## Protein composition of human seminal plasma from men with normal or altered semen parameters

Seminal plasma is the cell-free fluid of the ejaculate. It is made mostly of secretions from the seminal vesicles, prostate and epididymis, and it was obtained here by centrifuging and filtering liquefied semen to remove sperm and other cells. The material is a combined TMT-labelled digest of samples from men with normal semen, reduced sperm motility, low sperm concentration or no sperm in the ejaculate, together with a pooled internal reference. The ranking reflects how often each protein's peptides were identified across this mixture.

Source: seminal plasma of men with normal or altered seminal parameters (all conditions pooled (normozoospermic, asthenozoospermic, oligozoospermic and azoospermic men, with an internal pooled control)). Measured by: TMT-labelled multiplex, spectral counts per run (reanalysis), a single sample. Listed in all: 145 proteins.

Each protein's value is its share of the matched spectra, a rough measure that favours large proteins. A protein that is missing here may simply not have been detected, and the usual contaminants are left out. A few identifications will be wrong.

| Rank | Gene name | Protein id | Share (%) |
| --- | --- | --- | --- |
| 1 | SEMG2 | Q02383 | 23 |
| 2 | SEMG1 | P04279 | 17 |
| 3 | ALB | P02768 | 7 |
| 4 | ACP3 | P15309 | 5.4 |
| 5 | FN1 | P02751 | 4.1 |
| 6 | LTF | P02788 | 2.6 |
| 7 | MUC6 | Q6W4X9 | 2.5 |
| 8 | CLU | P10909 | 2.4 |
| 9 | KLK3 | P07288 | 2.3 |
| 10 | PSAP | P07602 | 1.2 |
| 11 | ANPEP | P15144 | 1.1 |
| 12 | CPE | P16870 | 1.1 |
| 13 | MSMB | P08118 | 1 |
| 14 | AZGP1 | P25311 | 0.87 |
| 15 | TGM4 | P49221 | 0.85 |
| 16 | TF | P02787 | 0.69 |
| 17 | NPC2 | P61916 | 0.69 |
| 18 | ORM1 | P02763 | 0.66 |
| 19 | MME | P08473 | 0.64 |
| 20 | CST4 | P01036 | 0.58 |
| 21 | LGALS3BP | Q08380 | 0.58 |
| 22 | PAEP | P09466 | 0.56 |
| 23 | ECM1 | Q16610 | 0.5 |
| 24 | SERPINA1 | P01009 | 0.45 |
| 25 | NUCB2 | P80303 | 0.42 |
| 26 | IDH1 | O75874 | 0.4 |
| 27 | CRISP1 | P54107 | 0.4 |
| 28 | QSOX1 | O00391 | 0.34 |
| 29 | CST3 | P01034 | 0.34 |
| 30 | WFDC2 | Q14508 | 0.32 |
| 31 | SERPINA5 | P05154 | 0.32 |
| 32 | VWA1 | Q6PCB0 | 0.32 |
| 33 | RNASET2 | O00584 | 0.32 |
| 34 | SLPI | P03973 | 0.32 |
| 35 | CKB | P12277 | 0.32 |
| 36 | ACTG1 | P63261 | 0.32 |
| 37 | NUCB1 | Q02818 | 0.29 |
| 38 | IGKC | P01834 | 0.29 |
| 39 | ANXA5 | P08758 | 0.29 |
| 40 | CTSD | P07339 | 0.29 |
| 41 | HEXB | P07686 | 0.26 |
| 42 | CAMP | P49913 | 0.26 |
| 43 | TIMP1 | P01033 | 0.26 |
| 44 | MMP2 | P08253 | 0.24 |
| 45 | SORD | Q00796 | 0.24 |
| 46 | B2M | P61769 | 0.24 |
| 47 | RAB3B | P20337 | 0.24 |
| 48 | SIL1 | Q9H173 | 0.24 |
| 49 | DPP4 | P27487 | 0.21 |
| 50 | P0DOX5 | P0DOX5 | 0.21 |
| 51 | SCPEP1 | Q9HB40 | 0.21 |
| 52 | HSP90AA1 | P07900 | 0.21 |
| 53 | ACE | P12821 | 0.21 |
| 54 | CNDP2 | Q96KP4 | 0.21 |
| 55 | FCGBP | Q9Y6R7 | 0.21 |
| 56 | ANXA1 | P04083 | 0.19 |
| 57 | PEBP4 | Q96S96 | 0.19 |
| 58 | YWHAE | P62258 | 0.19 |
| 59 | MATN2 | O00339 | 0.19 |
| 60 | UBA52 | P62987 | 0.19 |
| 61 | IGLC2 | P0DOY2 | 0.19 |
| 62 | LPL | P06858 | 0.19 |
| 63 | GAPDH | P04406 | 0.19 |
| 64 | IGHA1 | P01876 | 0.19 |
| 65 | PPIB | P23284 | 0.19 |
| 66 | TIMP2 | P16035 | 0.19 |
| 67 | CRTAC1 | Q9NQ79 | 0.19 |
| 68 | ASAH1 | Q13510 | 0.16 |
| 69 | EEF1A1 | P68104 | 0.16 |
| 70 | PTGDS | P41222 | 0.16 |
| 71 | LCP1 | P13796 | 0.16 |
| 72 | RNASE4 | P34096 | 0.16 |
| 73 | PGK1 | P00558 | 0.16 |
| 74 | HEXA | P06865 | 0.16 |
| 75 | LSAMP | Q13449 | 0.16 |
| 76 | LAMB2 | P55268 | 0.16 |
| 77 | CD177 | Q8N6Q3 | 0.16 |
| 78 | PIGR | P01833 | 0.16 |
| 79 | HPX | P02790 | 0.16 |
| 80 | IGHG2 | P01859 | 0.13 |
| 81 | RNASE1 | P07998 | 0.13 |
| 82 | SPINK2 | P20155 | 0.13 |
| 83 | CD9 | P21926 | 0.13 |
| 84 | APLP2 | Q06481 | 0.13 |
| 85 | EDDM3B | P56851 | 0.13 |
| 86 | ORM2 | P19652 | 0.13 |
| 87 | GDI2 | P50395 | 0.13 |
| 88 | PLOD1 | Q02809 | 0.13 |
| 89 | CD38 | P28907 | 0.13 |
| 90 | AOC1 | P19801 | 0.13 |
| 91 | PKM | P14618 | 0.13 |
| 92 | ANXA3 | P12429 | 0.13 |
| 93 | GC | P02774 | 0.13 |
| 94 | ALDOA | P04075 | 0.13 |
| 95 | ENO1 | P06733 | 0.13 |
| 96 | PRDX6 | P30041 | 0.13 |
| 97 | CTSB | P07858 | 0.13 |
| 98 | YWHAZ | P63104 | 0.11 |
| 99 | ADAMTS1 | Q9UHI8 | 0.11 |
| 100 | RAB3D | O95716 | 0.11 |
| 101 | CRISP3 | P54108 | 0.11 |
| 102 | DBI | P07108 | 0.11 |
| 103 | CTSH | P09668 | 0.11 |
| 104 | SPOCK1 | Q08629 | 0.11 |
| 105 | PDCD6IP | Q8WUM4 | 0.11 |
| 106 | ELSPBP1 | Q96BH3 | 0.11 |
| 107 | PGC | P20142 | 0.11 |
| 108 | KLK11 | Q9UBX7 | 0.11 |
| 109 | PARK7 | Q99497 | 0.11 |
| 110 | PATE1 | Q8WXA2 | 0.11 |
| 111 | CPM | P14384 | 0.11 |
| 112 | OLFM4 | Q6UX06 | 0.11 |
| 113 | KLK2 | P20151 | 0.11 |
| 114 | LRG1 | P02750 | 0.11 |
| 115 | FUCA1 | P04066 | 0.11 |
| 116 | HSPA1A | P0DMV8 | 0.11 |
| 117 | GAA | P10253 | 0.11 |
| 118 | VTN | P04004 | 0.11 |
| 119 | PLA2G2A | P14555 | 0.11 |
| 120 | BASP1 | P80723 | 0.11 |
| 121 | FSTL1 | Q12841 | 0.11 |
| 122 | MSLN | Q13421 | 0.11 |
| 123 | EDDM3A | Q14507 | 0.11 |
| 124 | PLA1A | Q53H76 | 0.11 |
| 125 | PPIA | P62937 | 0.079 |
| 126 | FASN | P49327 | 0.079 |
| 127 | LDHB | P07195 | 0.079 |
| 128 | LDHA | P00338 | 0.079 |
| 129 | ZG16B | Q96DA0 | 0.079 |
| 130 | GLG1 | Q92896 | 0.079 |
| 131 | TUBA1A | Q71U36 | 0.079 |
| 132 | CPZ | Q66K79 | 0.079 |
| 133 | GLO1 | Q04760 | 0.079 |
| 134 | APP | P05067 | 0.079 |
| 135 | MDH1 | P40925 | 0.079 |
| 136 | GGT1 | P19440 | 0.079 |
| 137 | GLB1 | P16278 | 0.079 |
| 138 | CALM1 | P0DP23 | 0.079 |
| 139 | SERPINF2 | P08697 | 0.079 |
| 140 | CTSL | P07711 | 0.079 |
| 141 | CUTA | O60888 | 0.079 |
| 142 | PI15 | O43692 | 0.079 |
| 143 | TMPRSS2 | O15393 | 0.079 |
| 144 | LAMA5 | O15230 | 0.079 |
| 145 | LCN2 | P80188 | 0.079 |

The seminal vesicle proteins semenogelin-1 and -2, which form the ejaculate coagulum, lead the list, followed by albumin. Prostatic secretions come next, including prostatic acid phosphatase, prostate-specific antigen, beta-microseminoprotein and transglutaminase-4, while epididymal proteins such as CRISP1 and EDDM3A appear further down. Albumin, transferrin and immunoglobulins are present, as expected for a fluid that carries plasma-derived proteins. The values are each protein's share of the identified spectra, not measured amounts.